Proteome of myeloid-derived suppressor cells from BALB/c mice bearing 4T1 mammary tumors

Myeloid-derived suppressor cells (MDSC) are immature myeloid cells that build up in tumor-bearing hosts and suppress T-cell and other immune responses. These cells came from BALB/c mice carrying the 4T1 mouse mammary carcinoma, a tumor known to drive strong MDSC expansion. In the study, this conventional setting served as the reference for MDSC induced under more inflammatory conditions, such as tumors secreting IL-1β.

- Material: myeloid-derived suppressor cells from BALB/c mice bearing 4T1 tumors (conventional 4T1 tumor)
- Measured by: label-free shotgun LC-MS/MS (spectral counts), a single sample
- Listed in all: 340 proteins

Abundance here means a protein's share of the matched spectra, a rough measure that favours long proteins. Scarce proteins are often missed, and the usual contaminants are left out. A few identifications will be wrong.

Actin, cytoplasmic 2 (Actg1/Actb): 11%; Protein S100-A9 (S100a9): 4.9%; Histone H4 (H4c1): 4.2%; Annexin A1 (Anxa1): 3.2%; Myosin-9 (Myh9): 2.7%; Neutrophilic granule protein (Ngp): 2.5%; Histone H2A type 1-F (Hist1h2af): 2.3%; Pyruvate kinase PKM (Pkm): 1.6%; Talin-1 (Tln1): 1.5%; Filamin-A (Flna): 1.4%; Vimentin (Vim): 1.2%; Lactotransferrin (Ltf): 1.2%; Histone H2B type 1-F/J/L (H2bc7/H2bc3/Hist1h2bp): 1.1%; Protein S100-A8 (S100a8): 1.1%; Histone H2AX (H2ax): 1.1%; Myeloperoxidase (Mpo): 1%; Transketolase (Tkt): 0.93%; Glyceraldehyde-3-phosphate dehydrogenase (Gapdh): 0.87%; Plastin-2 (Lcp1): 0.83%; Alpha-enolase (Eno1): 0.8%; Moesin (Msn): 0.78%; Heat shock cognate 71 kDa protein (Hspa8): 0.78%; Fructose-bisphosphate aldolase A (Aldoa): 0.75%; Non-histone chromosomal protein HMG-17 (Hmgn2): 0.72%; Glucose-6-phosphate 1-dehydrogenase X (G6pdx): 0.68%; Profilin-1 (Pfn1): 0.68%; Ras GTPase-activating-like protein IQGAP1 (Iqgap1): 0.67%; 14-3-3 protein zeta/delta (Ywhaz): 0.63%; Thymosin beta-4 (Tmsb4x): 0.63%.
Rho GDP-dissociation inhibitor 2 (Arhgdib): 0.6%; Tropomyosin alpha-3 chain (Tpm3): 0.55%; Adenylyl cyclase-associated protein 1 (Cap1): 0.53%; Histone H1.3 (H1-3): 0.52%; Histone H1.2 (H1-2): 0.52%; Aldehyde dehydrogenase, mitochondrial (Aldh2): 0.52%; Heterogeneous nuclear ribonucleoproteins A2/B1 (Hnrnpa2b1): 0.48%; Calreticulin (Calr): 0.48%; Vinculin (Vcl): 0.47%; High mobility group protein B2 (Hmgb2): 0.47%; Annexin A2 (Anxa2): 0.45%; Glucose-6-phosphate isomerase (Gpi): 0.43%; Gelsolin (Gsn): 0.42%; Glycogen phosphorylase, liver form (Pygl): 0.42%; integrin alpha M (Itgam): 0.4%; Coronin-1A (Coro1a): 0.38%; Phosphoglycerate kinase 1 (Pgk1): 0.38%; Elongation factor 1-alpha 1 (Eef1a1): 0.37%; Protein disulfide-isomerase A3 (Pdia3): 0.37%; Ubiquitin-like modifier-activating enzyme 1 (Uba1): 0.37%; Tubulin beta-5 chain (Tubb5): 0.35%; Itgb2: 0.33%; Haptoglobin (Hp): 0.33%; Prothymosin alpha (Ptma): 0.33%; Histone H3.2 (H3c2): 0.33%; Endoplasmic reticulum chaperone BiP (Hspa5): 0.32%; Calmodulin-1 (Calm1): 0.32%; Alpha-actinin-4 (Actn4): 0.32%; ATP synthase F(1) complex catalytic subunit beta, mitochondrial (Atp5f1b): 0.3%.
Guanine deaminase (Gda): 0.3%; Complement C3 (C3): 0.3%; Myosin light polypeptide 6 (Myl6): 0.3%; Cofilin-1 (Cfl1): 0.3%; Lamin-B1 (Lmnb1): 0.28%; 6-phosphogluconate dehydrogenase, decarboxylating (Pgd): 0.28%; Annexin A3 (Anxa3): 0.28%; Phosphoglycerate mutase 1 (Pgam1): 0.28%; Tubulin alpha-1C chain (Tuba1c/Tuba1b/Tuba1a): 0.27%; Peptidyl-prolyl cis-trans isomerase A (Ppia): 0.25%; CD177 antigen (Cd177): 0.25%; Heterogeneous nuclear ribonucleoprotein A3 (Hnrnpa3): 0.25%; Heterogeneous nuclear ribonucleoprotein K (Hnrnpk): 0.25%; Triosephosphate isomerase (Tpi1): 0.25%; Transgelin-2 (Tagln2): 0.25%; Neutrophil gelatinase-associated lipocalin (Lcn2): 0.23%; Cathelicidin antimicrobial peptide (Camp): 0.23%; Histone H1.5 (H1-5): 0.23%; Transitional endoplasmic reticulum ATPase (Vcp): 0.23%; L-lactate dehydrogenase A chain (Ldha): 0.23%; WD repeat-containing protein 1 (Wdr1): 0.23%; Matrix metalloproteinase-9 (Mmp9): 0.23%; Chitinase-like protein 3 (Chil3): 0.23%; Vasodilator-stimulated phosphoprotein (Vasp): 0.22%; Heat shock protein HSP 90-beta (Hsp90ab1): 0.22%; SUN domain-containing protein 2 (Sun2): 0.22%; Heat shock protein HSP 90-alpha (Hsp90aa1): 0.22%; High mobility group protein B1 (Hmgb1): 0.22%; Protein S100-A6 (S100a6): 0.22%.
Neutrophil cytosol factor 1 (Ncf1): 0.22%; Tyrosine-protein phosphatase non-receptor type 6 (Ptpn6): 0.22%; Protein disulfide-isomerase (P4hb): 0.22%; SH3 domain-binding glutamic acid-rich-like protein 3 (Sh3bgrl3): 0.2%; Ras-related C3 botulinum toxin substrate 2 (Rac2): 0.2%; Nucleolin (Ncl): 0.2%; Cathepsin G (Ctsg): 0.2%; Histone H1.4 (H1-4): 0.2%; Peroxiredoxin-5, mitochondrial (Prdx5): 0.2%; Leukotriene A-4 hydrolase (Lta4h): 0.2%; Receptor-type tyrosine-protein phosphatase C (Ptprc): 0.2%; Glutathione S-transferase Mu 1 (Gstm1): 0.2%; Spectrin alpha chain, non-erythrocytic 1 (Sptan1): 0.18%; Lymphocyte-specific protein 1 (Lsp1): 0.18%; LIM and SH3 domain protein 1 (Lasp1): 0.18%; Lamina-associated polypeptide 2, isoforms beta/delta/epsilon/gamma (Tmpo): 0.18%; Ras-related protein Rab-7a (Rab7a): 0.18%; Hexokinase-3 (Hk3): 0.18%; Apolipoprotein B receptor (Apobr): 0.18%; Annexin A11 (Anxa11): 0.18%; Glutathione peroxidase 1 (Gpx1): 0.18%; Guanine nucleotide-binding protein G(i) subunit alpha-2 (Gnai2): 0.17%; Calnexin (Canx): 0.17%; Stfa2l1: 0.17%; Serine/threonine-protein kinase PAK 2 (Pak2): 0.17%; Heterogeneous nuclear ribonucleoprotein F (Hnrnpf): 0.17%; Glutamate dehydrogenase 1, mitochondrial (Glud1): 0.17%; Ezrin (Ezr): 0.17%; Ras-related protein Rab-1A (Rab1a): 0.15%.
proteinase 3 (Prtn3): 0.15%; Lysozyme C-2 (Lyz2): 0.15%; Alpha-actinin-1 (Actn1): 0.15%; Heterogeneous nuclear ribonucleoprotein A1 (Hnrnpa1): 0.15%; peroxiredoxin 6 (Prdx6): 0.15%; Zyxin (Zyx): 0.15%; CYFIP-related Rac1 interactor B (Cyrib): 0.15%; Capza1: 0.15%; EF-hand domain family member D2 (Efhd2): 0.15%; Elongation factor 2 (Eef2): 0.15%; Actin-related protein 2/3 complex subunit 2 (Arpc2): 0.15%; Malate dehydrogenase, mitochondrial (Mdh2): 0.15%; Fibrinogen alpha chain (Fga): 0.15%; Rab GDP dissociation inhibitor beta (Gdi2): 0.13%; Core histone macro-H2A.1 (Macroh2a1): 0.13%; Osteoclast-stimulating factor 1 (Ostf1): 0.13%; Actin-related protein 2/3 complex subunit 1B (Arpc1b): 0.13%; 60 kDa heat shock protein, mitochondrial (Hspd1): 0.13%; Actin-related protein 3 (Actr3): 0.13%; Eukaryotic initiation factor 4A-I (Eif4a1): 0.13%; Delta(14)-sterol reductase LBR (Lbr): 0.13%; Heterogeneous nuclear ribonucleoprotein M (Hnrnpm): 0.13%; Leukocyte elastase inhibitor A (Serpinb1a): 0.13%; Stefin-2 (Stfa2): 0.13%; bridging integrator 2 (Bin2): 0.13%; Small ribosomal subunit protein eS1 (Rps3a): 0.13%; ATP synthase F(1) complex subunit alpha, mitochondrial (Atp5f1a): 0.13%; Hematopoietic lineage cell-specific protein (Hcls1): 0.13%; Transaldolase (Taldo1): 0.12%.
Large ribosomal subunit protein eL13 (Rpl13): 0.12%; Actin-related protein 2/3 complex subunit 5 (Arpc5): 0.12%; Polyubiquitin-B (Ubb/Uba52/Rps27a/…): 0.12%; Ras-related protein Rap-1b (Rap1b): 0.12%; Drebrin-like protein (Dbnl): 0.12%; SERPINE1 mRNA-binding protein 1 (Serbp1): 0.12%; F-actin-capping protein subunit beta (Capzb): 0.12%; Spectrin beta chain, non-erythrocytic 1 (Sptbn1): 0.12%; Neutrophil cytosol factor 2 (Ncf2): 0.12%; Polyadenylate-binding protein 1 (Pabpc1): 0.12%; Myosin regulatory light chain 12B (Myl12b): 0.12%; Cell division control protein 42 homolog (Cdc42): 0.12%; capping actin protein, gelsolin like (Capg): 0.12%; T-complex protein 1 subunit delta (Cct4): 0.12%; Pro-interleukin-16 (Il16): 0.12%; Large ribosomal subunit protein eL19 (Rpl19): 0.12%; Tropomyosin alpha-4 chain (Tpm4): 0.12%; Endoplasmin (Hsp90b1): 0.12%; 14-3-3 protein beta/alpha (Ywhab): 0.12%; Actin-related protein 2 (Actr2): 0.12%; Stathmin (Stmn1): 0.1%; Myl12a: 0.1%; 14-3-3 protein eta (Ywhah): 0.1%; Phosphatidylethanolamine-binding protein 1 (Pebp1): 0.1%; Albumin (Alb): 0.1%; Poly(rC)-binding protein 1 (Pcbp1): 0.1%; Formin-like protein 1 (Fmnl1): 0.1%; Puromycin-sensitive aminopeptidase (Npepps): 0.1%; Protein S100-A11 (S100a11): 0.1%.
Chloride intracellular channel protein 1 (Clic1): 0.1%; Serine/threonine-protein phosphatase 2A 65 kDa regulatory subunit A alpha isoform (Ppp2r1a): 0.1%; Myotrophin (Mtpn): 0.1%; Stress-induced-phosphoprotein 1 (Stip1): 0.1%; Elongation factor 1-beta (Eef1b): 0.1%; Proliferation-associated protein 2G4 (Pa2g4): 0.1%; Nucleophosmin (Npm1): 0.1%; Cytoskeleton-associated protein 4 (Ckap4): 0.1%; eukaryotic translation elongation factor 1 delta (Eef1d): 0.1%; Stefin-3 (Stfa3): 0.1%; T-complex protein 1 subunit epsilon (Cct5): 0.1%; Fermitin family homolog 3 (Fermt3): 0.1%; PML-RARA-regulated adapter molecule 1 (Pram1): 0.1%; Clathrin heavy chain 1 (Cltc): 0.1%; Large ribosomal subunit protein eL8 (Rpl7a): 0.1%; Eukaryotic translation initiation factor 5A-1 (Eif5a): 0.1%; Rho GDP-dissociation inhibitor 1 (Arhgdia): 0.1%; Transforming protein RhoA (Rhoa): 0.1%; Farnesyl pyrophosphate synthase (Fdps): 0.083%; Glia maturation factor gamma (Gmfg): 0.083%; Phosphatidylinositol-binding clathrin assembly protein (Picalm): 0.083%; protein disulfide isomerase family A member 4 (Pdia4): 0.083%; NADPH oxidase 2 (Cybb): 0.083%; Heterogeneous nuclear ribonucleoprotein L (Hnrnpl): 0.083%; Lupus La protein homolog (Ssb): 0.083%; Small ribosomal subunit protein eS8 (Rps8): 0.083%; Actin-related protein 2/3 complex subunit 4 (Arpc4): 0.083%; Isocitrate dehydrogenase [NADP] cytoplasmic (Idh1): 0.083%; Fibrinogen gamma chain (Fgg): 0.083%.
Na(+)/H(+) exchange regulatory cofactor NHE-RF1 (Nherf1): 0.083%; Major vault protein (Mvp): 0.083%; Gm5483: 0.083%; Ras-related protein Rab-1B (Rab1b): 0.083%; Large ribosomal subunit protein P2 (Rplp2): 0.083%; V-type proton ATPase subunit B, brain isoform (Atp6v1b2): 0.083%; CD44 molecule (Indian blood group) (Cd44): 0.083%; Heterogeneous nuclear ribonucleoprotein U (Hnrnpu): 0.083%; Peroxiredoxin-1 (Prdx1): 0.083%; Large ribosomal subunit protein eL6 (Rpl6): 0.083%; Small ribosomal subunit protein uS3 (Rps3): 0.083%; cDNA sequence BC100530 (BC100530): 0.083%; T-complex protein 1 subunit alpha (Tcp1): 0.083%; Histone H2A.Z (H2az1/H2az2): 0.083%; Far upstream element-binding protein 2 (Khsrp): 0.083%; Glutathione reductase, mitochondrial (Gsr): 0.083%; Vacuolar protein sorting-associated protein 35 (Vps35): 0.083%; Actin-related protein 2/3 complex subunit 3 (Arpc3): 0.083%; Chitinase-3-like protein 1 (Chi3l1): 0.067%; High affinity immunoglobulin epsilon receptor subunit gamma (Fcer1g): 0.067%; Small ribosomal subunit protein eS12 (Rps12): 0.067%; Proteasome subunit beta type-1 (Psmb1): 0.067%; Large ribosomal subunit protein uL22 (Rpl17): 0.067%; 10 kDa heat shock protein, mitochondrial (Hspe1): 0.067%; Acyl-CoA-binding protein (Dbi): 0.067%; Heterogeneous nuclear ribonucleoprotein A/B (Hnrnpab): 0.067%; Mus musculus hemoglobin, beta adult major chain (Hbb-b1), mRNA. (Hbb-bs): 0.067%; Tubulin beta-4B chain (Tubb4b): 0.067%; ATPase inhibitor, mitochondrial (Atp5if1): 0.067%.
inositol (myo)-1(or 4)-monophosphatase 1 (Impa1): 0.067%; D-3-phosphoglycerate dehydrogenase (Phgdh): 0.067%; Importin subunit beta-1 (Kpnb1): 0.067%; Proteasome subunit alpha type-6 (Psma6): 0.067%; protein disulfide isomerase associated 6 (Pdia6): 0.067%; ADP-ribosylation factor 3 (Arf3/Arf2/Arf1): 0.067%; Rho guanine nucleotide exchange factor 1 (Arhgef1): 0.067%; Cytochrome b-c1 complex subunit 2, mitochondrial (Uqcrc2): 0.067%; Cytochrome b-245 light chain (Cyba): 0.067%; Small ribosomal subunit protein uS11 (Rps14): 0.067%; THO complex subunit 4 (Alyref): 0.067%; Flotillin-1 (Flot1): 0.067%; Sorcin (Sri): 0.067%; chromobox protein homolog 3 (Cbx3): 0.067%; leucine rich alpha-2-glycoprotein 1 (Lrg1): 0.067%; Protein-arginine deiminase type-4 (Padi4): 0.067%; Thioredoxin (Txn): 0.067%; Stress-70 protein, mitochondrial (Hspa9): 0.067%; T-complex protein 1 subunit beta (Cct2): 0.067%; 3-ketoacyl-CoA thiolase, mitochondrial (Acaa2): 0.067%; Eosinophil peroxidase (Epx): 0.067%; stefin A1 (Stfa1): 0.067%; Ras-related protein Rab-5C (Rab5c): 0.067%; Nascent polypeptide-associated complex subunit alpha (Naca): 0.067%; T-complex protein 1 subunit theta (Cct8): 0.067%; Small ribosomal subunit protein eS6 (Rps6): 0.067%; Solute carrier family 2, facilitated glucose transporter member 3 (Slc2a3): 0.067%; Heterogeneous nuclear ribonucleoprotein D0 (Hnrnpd): 0.067%; myosin IF (Myo1f): 0.067%.
14-3-3 protein gamma (Ywhag): 0.067%; 14-3-3 protein epsilon (Ywhae): 0.067%; Nucleoside diphosphate kinase B (Nme2): 0.067%; Destrin (Dstn): 0.067%; Histone H2A type 2-A (Hist2h2aa1/H2ac20): 0.067%; Protein SET (Set): 0.067%; Small ribosomal subunit protein eS19 (Rps19): 0.05%; Tyrosine-protein kinase Lyn (Lyn): 0.05%; Heterogeneous nuclear ribonucleoprotein H2 (Hnrnph2/Hnrnph1): 0.05%; Ubiquitin-conjugating enzyme E2 N (Ube2n): 0.05%; Heterogeneous nuclear ribonucleoproteins C1/C2 (Hnrnpc): 0.05%; Ran-specific GTPase-activating protein (Ranbp1): 0.05%; Neutrophil cytosol factor 4 (Ncf4): 0.05%; Myristoylated alanine-rich C-kinase substrate (Marcks): 0.05%; ATP synthase peripheral stalk subunit b, mitochondrial (Atp5pb): 0.05%; Large ribosomal subunit protein uL14 (Rpl23): 0.05%; Large ribosomal subunit protein uL4 (Rpl4): 0.05%; Glutathione S-transferase P 1 (Gstp1): 0.05%; Translation machinery-associated protein 7 (Tma7): 0.05%; Sterol carrier protein 2 (Scp2): 0.05%; Guanine nucleotide-binding protein G(I)/G(S)/G(O) subunit gamma-12 (Gng12): 0.05%; Polypyrimidine tract-binding protein 3 (Ptbp3): 0.05%; Copine-3 (Cpne3): 0.05%; Annexin A5 (Anxa5): 0.05%; Serine/arginine-rich splicing factor 2 (Srsf2): 0.05%; Interferon-induced transmembrane protein 3 (Ifitm3): 0.05%; Protein diaphanous homolog 1 (Diaph1): 0.05%; Leucine-rich repeat flightless-interacting protein 1 (Lrrfip1): 0.05%; Rho-related GTP-binding protein RhoG (Rhog): 0.05%.
ADP/ATP translocase 2 (Slc25a5): 0.05%; Acidic leucine-rich nuclear phosphoprotein 32 family member B (Anp32b): 0.05%; Coronin-1B (Coro1b): 0.05%; 26S proteasome non-ATPase regulatory subunit 2 (Psmd2): 0.05%; Coronin-7 (Coro7): 0.05%; Cytochrome c oxidase subunit 4 isoform 1, mitochondrial (Cox4i1): 0.05%; potassium channel tetramerization domain containing 12 (Kctd12): 0.05%; Mitogen-activated protein kinase 3 (Mapk3): 0.05%; Plectin (Plec): 0.05%; Large ribosomal subunit protein uL10 (Rplp0): 0.05%; Small ribosomal subunit protein RACK1 (Rack1): 0.05%; Neutrophil collagenase (Mmp8): 0.05%; Glyoxalase domain-containing protein 4 (Glod4): 0.05%; Mast cell-expressed membrane protein 1 (Mcemp1): 0.05%; Small ribosomal subunit protein uS4 (Rps9): 0.05%; Proteasome subunit beta type-4 (Psmb4): 0.05%; Ras-related protein Rab-11B (Rab11b/Rab11a): 0.05%; Calponin-2 (Cnn2): 0.05%; Staphylococcal nuclease domain-containing protein 1 (Snd1): 0.05%; Ras-related C3 botulinum toxin substrate 1 (Rac1): 0.05%; Tubulin alpha-4A chain (Tuba4a): 0.05%; Histone H1.1 (H1-1): 0.05%; Elongation factor 1-gamma (Eef1g): 0.05%; Ftl1: 0.05%; Dynamin-2 (Dnm2): 0.05%; Aconitate hydratase, mitochondrial (Aco2): 0.05%; Non-selective voltage-gated ion channel VDAC2 (Vdac2): 0.05%; Heterogeneous nuclear ribonucleoprotein H (Hnrnph1): 0.05%; V-type proton ATPase subunit E 1 (Atp6v1e1): 0.05%.
Calpain-1 catalytic subunit (Capn1): 0.05%; Large ribosomal subunit protein uL18 (Rpl5): 0.05%; Bifunctional purine biosynthesis protein ATIC (Atic): 0.05%; Large ribosomal subunit protein uL3 (Rpl3): 0.05%; Eukaryotic translation initiation factor 2 subunit 1 (Eif2s1): 0.05%; Serine/arginine-rich splicing factor 7 (Srsf7): 0.05%; V-type proton ATPase catalytic subunit A (Atp6v1a): 0.05%; Deoxynucleoside triphosphate triphosphohydrolase SAMHD1 (Samhd1): 0.05%; vesicle-associated membrane protein 8 (Vamp8): 0.05%; Prohibitin 1 (Phb1): 0.05%; Programmed cell death 6-interacting protein (Pdcd6ip): 0.05%; 6-phosphogluconolactonase (Pgls): 0.05%; Non-POU domain-containing octamer-binding protein (Nono): 0.05%; cytidine/uridine monophosphate kinase 1 (Cmpk1): 0.05%; GTP-binding nuclear protein Ran (Ran): 0.05%; Proteasome subunit alpha type-7 (Psma7): 0.05%; Stomatin (Stom): 0.05%; Ras-related protein Rab-14 (Rab14): 0.05%; Ras suppressor protein 1 (Rsu1): 0.05%; Protein FAM107B (Fam107b): 0.05%; Myosin light chain 1/3, skeletal muscle isoform (Myl1/Myl3): 0.05%.

Neutrophil granule and inflammatory proteins rank high, including S100-A9 and S100-A8, neutrophilic granule protein, lactotransferrin and myeloperoxidase. Integrin alpha M (CD11b), neutrophil collagenase and the NADPH oxidase subunit Cybb are also detected. This pattern fits a mainly granulocytic MDSC population. Histones and cytoskeletal proteins such as myosin-9, talin-1 and filamin-A are also among the most abundant. Values are shares of total spectral counts, not absolute amounts, and the replicates are technical repeat runs of the same material.